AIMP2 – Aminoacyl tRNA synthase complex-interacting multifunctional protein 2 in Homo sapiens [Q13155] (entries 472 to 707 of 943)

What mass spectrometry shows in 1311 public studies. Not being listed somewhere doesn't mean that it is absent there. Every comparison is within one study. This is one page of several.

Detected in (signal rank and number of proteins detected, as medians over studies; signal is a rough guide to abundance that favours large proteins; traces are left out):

  naive T cells; rank 1500 of 5400 (1 study)
  VCaP cells; rank 1600 of 6300 (2 studies, 1300 to 1900)
  SW48 cells; rank 1200 of 3400 (1 study)
  LX-2 cells; rank 1700 of 7300 (2 studies, 1600 to 1900)
  glioblastoma stem cells; rank 1100 of 2900 (2 studies, 700 to 1500)
  substantia nigra; rank 1400 of 4800 (3 studies, 1100 to 1700)
  LM2 cells; rank 1700 of 7400 (1 study)
  HFF-1 cells; rank 1400 of 4700 (4 studies, 730 to 2000)
  lentoid bodies; rank 1900 of 8700 (1 study)
  VM-Cub-1 cells; rank 1000 of 2400 (1 study)
  LGG275 astrocytoma cells; rank 1500 of 5300 (1 study)
  THP-1 macrophages (Homo sapiens with Vaccinia virus); rank 1700 of 7200 (1 study)
  anterior lens capsule; rank 1500 of 5500 (1 study)
  LNCaP-abl cells; rank 890 of 1900 (1 study)
  BJ-5ta cells; rank 1600 of 6400 (1 study)
  BPH1 cells; rank 820 of 1600 (1 study)
  synovial fibroblasts; rank 1600 of 6000 (1 study)
  BeWo b30 cells; rank 1300 of 4000 (1 study)
  HepAD38 cells; rank 1400 of 4400 (1 study)
  cerebral organoids; rank 1500 of 5400 (9 studies, middle half 1300 to 2000)
  right atrial appendage; rank 1300 of 3900 (1 study)
  SeAx cells; rank 1200 of 3500 (1 study)
  HFFF2 cells (Homo sapiens with Human betaherpesvirus 5); rank 1700 of 6800 (1 study)
  synovial membrane; rank 1700 of 7000 (1 study)
  EA.hy926 cells; rank 1800 of 7900 (2 studies, 1000 to 2700)
  Huh7 cells (Homo sapiens with SARS coronavirus); rank 1700 of 6500 (1 study)
  WPMY-1 cells; rank 1200 of 3100 (1 study)
  SK-N-SH cells; rank 1200 of 3300 (1 study)
  MRC-5 cells; rank 1300 of 3600 (2 studies, 720 to 1800)
  skin fibroblasts; rank 1400 of 4300 (8 studies, middle half 920 to 1500)
  nasal epithelium ALI culture (Homo sapiens with Severe acute respiratory syndrome coronavirus 2); rank 1400 of 4300 (1 study)
  iPSC-derived astrocytes (Homo sapiens with JC polyomavirus); rank 1800 of 7600 (1 study)
  cardiac fibroblasts; rank 1200 of 3200 (2 studies, 1100 to 1300)
  A549 cells (Homo sapiens with Simian adenovirus Y25 with Severe acute respiratory syndrome coronavirus 2); rank 1700 of 6400 (1 study)
  NCI-H1650 cells; rank 1200 of 3300 (1 study)
  Caki-1 cells; rank 1000 of 2200 (3 studies, 860 to 1500)
  internal thoracic artery endothelial cells; rank 1200 of 3000 (1 study)
  double-positive cells; rank 1600 of 5800 (1 study)
  HSMM-C3 cells; rank 1400 of 4100 (1 study)
  macrophages; rank 1300 of 3600 (2 studies, 1100 to 1500)
  IMR-32 cells; rank 1200 of 3200 (1 study)
  lung adenocarcinoma cells; rank 1800 of 7100 (2 studies, 1600 to 2000)
  embryonic stem cells; rank 1800 of 7100 (6 studies, 860 to 2500)
  adipose-derived stem cells; rank 1200 of 3100 (1 study)
  frontal lobe; rank 1200 of 3000 (1 study)
  head and neck squamous cell carcinoma tumor; rank 2100 of 9200 (1 study)
  WM-266-4 cells; rank 1100 of 2500 (1 study)
  HPNE cells; rank 1500 of 4900 (1 study)
  induced neurons; rank 1700 of 5900 (5 studies, 1200 to 2500)
  Capan-2 cells; rank 1100 of 2400 (3 studies, 970 to 1600)
  A1847 cells; rank 1400 of 4400 (1 study)
  type 2 skeletal muscle fibers; rank 960 of 1900 (1 study)
  RMG-1 cells; rank 1100 of 2500 (1 study)
  pelvis; rank 1600 of 5400 (1 study)
  brainstem organoids; rank 1200 of 3000 (1 study)
  testicular peritubular cells; rank 1100 of 2600 (2 studies, 640 to 1600)
  HPDE cells; rank 1100 of 2500 (1 study)
  NBL-S cells; rank 1400 of 3900 (1 study)
  HCT-15 cells; rank 1700 of 5900 (2 studies, 450 to 2900)
  medulla oblongata; rank 1200 of 2900 (1 study)
  teratoma; rank 1300 of 3400 (1 study)
  SK-MEL-239 cells; rank 1500 of 4700 (1 study)
  CD34+ bone marrow cells; rank 1400 of 4100 (1 study)
  brain organoids (Homo sapiens with Oropouche virus); rank 1600 of 5200 (1 study)
  thoracic aorta; rank 1800 of 6800 (1 study)
  colorectal tumor; rank 1400 of 4000 (5 studies, 540 to 1700)
  PL45 cells; rank 1100 of 2500 (1 study)
  Tig120 fibroblasts; rank 1300 of 3500 (1 study)
  MRC-5 cells (Homo sapiens with Simian adenovirus Y25 with Severe acute respiratory syndrome coronavirus 2); rank 1700 of 5900 (1 study)
  foreskin fibroblasts; rank 1200 of 3000 (3 studies, 780 to 1400)
  tonsil; rank 1300 of 3600 (2 studies, 820 to 1900)
  CD4+CCR6+ T cells; rank 1600 of 5000 (1 study)
  iPSC-derived skeletal muscle cells; rank 770 of 1200 (1 study)
  colon organoids; rank 1300 of 3300 (3 studies, 560 to 1600)
  cortical organoids; rank 1600 of 4900 (4 studies, 1200 to 2100)
  HMEC-1 cells; rank 1300 of 3300 (1 study)
  retina; rank 1500 of 4100 (2 studies, 1200 to 1700)
  brown adipocytes; rank 1300 of 3100 (1 study)
  KMS-34 cells; rank 1600 of 4700 (1 study)
  bone marrow; rank 1400 of 3800 (2 studies, 1300 to 1500)
  HMC3 cells; rank 2100 of 8100 (2 studies, 1400 to 2700)
  memory T cells; rank 1700 of 5500 (1 study)
  anus; rank 1200 of 2600 (1 study)
  circulating osteoprogenitor cells; rank 1200 of 2900 (1 study)
  bronchoalveolar lavage fluid; rank 1600 of 4600 (1 study)
  SUIT-2 cells; rank 1100 of 2300 (2 studies, 990 to 1200)
  mesangial cells; rank 1900 of 6800 (1 study)
  MNT-1 cells; rank 1800 of 5800 (2 studies, 1200 to 2300)
  left atrium; rank 1700 of 5300 (1 study)
  KYSE-270 cells; rank 2100 of 8300 (1 study)
  RPTEC/TERT1 cells; rank 1300 of 3300 (2 studies, 1100 to 1500)
  meninges; rank 1300 of 3100 (1 study)
  MKN45 cells; rank 1100 of 2400 (1 study)
  ABC-1 cells; rank 1300 of 3300 (1 study)
  HPAC cells; rank 1100 of 2400 (3 studies, 1000 to 1900)
  iPSC-derived neural stem cells (Homo sapiens with Zika virus); rank 900 of 1500 (1 study)
  lymph node; rank 1000 of 2000 (1 study)
  RH36 cells; rank 1500 of 4300 (1 study)
  brain; rank 1700 of 5100 (3 studies, 600 to 2200)
  HSB-2 cells; rank 1300 of 3300 (1 study)
  fibroblasts; rank 1800 of 5700 (6 studies, 880 to 2100)
  RERF-LC-KJ cells; rank 1300 of 3300 (1 study)
  1411H cells; rank 1100 of 2100 (1 study)
  QH cells; rank 1400 of 3500 (1 study)
  uterine fluid; rank 1200 of 2400 (1 study)
  SEM cells; rank 2100 of 8100 (1 study)
  iPSC-derived astrocytes; rank 1900 of 6800 (4 studies, 1600 to 3100)
  TT cells; rank 2100 of 8100 (1 study)
  myocardium; rank 1800 of 6000 (1 study)
  SKOV3-IP1 cells; rank 1900 of 6300 (1 study)
  left ventricle; rank 1700 of 5000 (5 studies, 1500 to 2300)
  OE19 cells; rank 1300 of 3200 (1 study)
  PEO1 cells; rank 1900 of 6300 (1 study)
  MCF7-TR cells; rank 1300 of 3100 (1 study)
  bone marrow reticulocytes; rank 990 of 1700 (1 study)
  3D bone model; rank 1400 of 3300 (1 study)
  right ventricle myocardium; rank 1200 of 2600 (1 study)
  SCC-25 cells; rank 1400 of 3300 (1 study)
  ascending colon; rank 1100 of 2300 (1 study)
  lung tumor; rank 1600 of 4700 (5 studies, 1200 to 1900)
  iPSC-derived neural stem cells (Homo sapiens with Dengue virus); rank 930 of 1500 (1 study)
  A431/CCKBR cells; rank 1400 of 3500 (1 study)
  iPSC-derived neural stem cells; rank 940 of 1500 (1 study)
  adrenal medulla; rank 1200 of 2400 (1 study)
  heart left ventricle; rank 1800 of 5500 (3 studies, 1600 to 2100)
  colon mucosa; rank 1500 of 3700 (4 studies, 1200 to 2100)
  H226 cells; rank 1400 of 3100 (1 study)
  HFE cells; rank 1000 of 1700 (1 study)
  iPSC-derived neural cells; rank 2200 of 8300 (1 study)
  pancreatic ductal adenocarcinoma xenograft (Homo sapiens with Mus musculus); rank 1300 of 2800 (1 study)
  thyroid; rank 1100 of 2000 (2 studies)
  LN-18 cells; rank 1200 of 2300 (1 study)
  SU-DIPGXIII cells; rank 1300 of 2600 (1 study)
  fibroblasts (Homo sapiens with Murine respirovirus); rank 2100 of 7300 (1 study)
  aortic smooth muscle cells; rank 1800 of 5300 (1 study)
  placenta; rank 1200 of 2500 (1 study)
  bile duct; rank 1700 of 4600 (1 study)
  monocytes; rank 1300 of 3000 (3 studies, 1200 to 1400)
  high-grade glioma; rank 1700 of 4600 (1 study)
  right atrium; rank 1800 of 5200 (2 studies)
  HFF-1 cells (Homo sapiens with Human betaherpesvirus 5); rank 1800 of 5100 (1 study)
  stratum corneum; rank 1500 of 3500 (1 study)
  pancreatic cancer cell lines; rank 1500 of 3500 (1 study)
  prefrontal cortex; rank 2300 of 8500 (1 study)
  appendix; rank 1100 of 2000 (1 study)
  SU.86.86 cells; rank 2200 of 7900 (1 study)
  bone marrow leukemic blasts; rank 1200 of 2200 (1 study)
  distal colon; rank 990 of 1600 (1 study)
  ovarian carcinoma; rank 1700 of 4400 (1 study)
  valve interstitial cells; rank 2200 of 7600 (1 study)
  colon goblet cells; rank 2100 of 6800 (1 study)
  epidermis; rank 1100 of 2100 (2 studies, 960 to 1300)
  CFPAC-1 cells; rank 1200 of 2200 (2 studies, 1100 to 1300)
  podocytes; rank 1300 of 2700 (2 studies)
  breast tumor; rank 1500 of 3700 (6 studies, 690 to 2500)
  proximal tubular epithelial cells; rank 2000 of 6400 (1 study)
  KBM-7 cells; rank 2200 of 7500 (1 study)
  hepatocytes; rank 1500 of 3500 (7 studies, 1000 to 1700)
  ReN-derived astrocytes; rank 1200 of 2300 (1 study)
  naive pluripotent stem cells; rank 1700 of 4300 (1 study)
  OMM2.5 cells; rank 1500 of 3400 (1 study)
  iPSC-derived dopaminergic neurons; rank 2400 of 8800 (1 study)
  urothelial tumor cells; rank 1600 of 3700 (1 study)
  786-O cells; rank 1100 of 1900 (2 studies)
  monocytes (Homo sapiens with Zika virus); rank 1400 of 2800 (1 study)
  pancreas; rank 1700 of 4500 (5 studies, 1500 to 2100)
  PeTa cells; rank 1600 of 3700 (1 study)
  HFFF2 cells; rank 2100 of 6700 (1 study)
  prostate tumor xenograft; rank 1000 of 1500 (1 study)
  peripheral blood AML blasts; rank 1900 of 5500 (1 study)
  SNU-387 cells; rank 2000 of 6300 (2 studies, 1400 to 2700)
  NCH82 cells; rank 1300 of 2600 (1 study)
  activated CD4+ T cells; rank 1500 of 3400 (1 study)
  gingiva; rank 980 of 1400 (1 study)
  proximal colon; rank 1000 of 1600 (1 study)
  breast; rank 2100 of 6600 (2 studies)
  bone marrow mesenchymal stromal cells; rank 1800 of 4800 (2 studies, 1000 to 2600)
  retinal pigment epithelium; rank 2200 of 7100 (1 study)
  medulloblastoma; rank 2300 of 7700 (2 studies, 1500 to 3000)
  melanoma; rank 2200 of 7300 (3 studies, 500 to 2300)
  type 1 skeletal muscle fibers; rank 1100 of 1900 (1 study)
  COR-L24 cells; rank 2400 of 8500 (1 study)
  cortical neurons; rank 1200 of 2200 (1 study)
  HepaRG cells; rank 1200 of 2200 (2 studies, 1100 to 1300)
  blood neutrophils; rank 1700 of 4000 (7 studies, 500 to 2300)
  KGN cells; rank 1700 of 4100 (3 studies, 1100 to 1700)
  K029A cells; rank 2100 of 6600 (1 study)
  cerebral cortex; rank 2000 of 5600 (3 studies, 2000 to 2500)
  kidney tubulointerstitium; rank 2200 of 6800 (1 study)
  muscle-tendon tissue; rank 1500 of 3000 (1 study)
  tear fluid; rank 1500 of 3000 (3 studies, 1300 to 1900)
  subcutaneous adipose tissue; rank 1800 of 4800 (2 studies, 630 to 3100)
  vertebra; rank 2000 of 5700 (1 study)
  telencephalic organoids; rank 2100 of 5900 (1 study)
  ocular surface; rank 1100 of 1600 (1 study)
  germinal vesicle oocytes; rank 2100 of 6000 (1 study)
  B cells; rank 1900 of 4900 (2 studies, 420 to 3300)
  MCF7 and T47D cells; rank 2300 of 7400 (1 study)
  acute myeloid leukemia cells; rank 1800 of 4300 (1 study)
  myospheres; rank 1400 of 2500 (1 study)
  tumor interstitial fluid; rank 1300 of 2200 (1 study)
  iris; rank 1400 of 2800 (1 study)
  451Lu cells; rank 1700 of 4000 (1 study)
  induced regulatory T cells; rank 1600 of 3500 (1 study)
  OMM2.3 cells; rank 1600 of 3300 (1 study)
  MOLT-4 cells; rank 2000 of 5600 (2 studies, 1700 to 2400)
  visceral adipose tissue; rank 1400 of 2500 (1 study)
  limbal epithelial stem cells; rank 1800 of 4100 (1 study)
  ovary; rank 1700 of 3600 (2 studies, 1500 to 1800)
  SW480 and SW620 cells; rank 1700 of 3700 (1 study)
  transplanted colon organoids; rank 1900 of 4700 (1 study)
  HCA2 fibroblasts; rank 1200 of 2000 (1 study)
  pancreatic stroma; rank 2000 of 5300 (1 study)
  bone marrow stromal stem cells; rank 1700 of 3700 (1 study)
  hippocampal graft (Homo sapiens with Mus musculus); rank 2400 of 7600 (1 study)
  colorectal adenoma; rank 2000 of 5200 (2 studies, 1100 to 3000)
  oocytes; rank 1200 of 1900 (1 study)
  oral squamous cell carcinoma; rank 1900 of 4600 (1 study)
  kidney cortex; rank 1900 of 4600 (2 studies, 1300 to 2600)
  BJ fibroblasts; rank 1400 of 2500 (1 study)
  premotor cortex; rank 1700 of 3700 (1 study)
  PNT1A cells; rank 2100 of 5300 (1 study)
  left ventricle myocardium; rank 1500 of 2700 (1 study)
  soleus muscle; rank 2200 of 5800 (1 study)
  SaOS-2 cells; rank 2100 of 5400 (2 studies, 740 to 3500)
  alveolar type 2 epithelial cells; rank 1500 of 2600 (1 study)
  femoral artery; rank 1800 of 3600 (1 study)
  HBLAK cells; rank 1400 of 2400 (1 study)
  NCI-H929 cells; rank 2700 of 8500 (1 study)
  HFFF-TERT fibroblasts (Homo sapiens with Human betaherpesvirus 5); rank 2400 of 7000 (2 studies, 2000 to 2900)
  peripheral blood leukocytes; rank 1900 of 4100 (1 study)
  pheochromocytoma cells; rank 1800 of 3600 (1 study)
  colon; rank 1900 of 4400 (6 studies, 980 to 2900)
  HFF-1 cells (Homo sapiens with Monkeypox virus); rank 1600 of 3000 (1 study)
  neutrophils; rank 1700 of 3200 (3 studies, 1100 to 1900)
  urothelial tumoroids; rank 1900 of 3800 (1 study)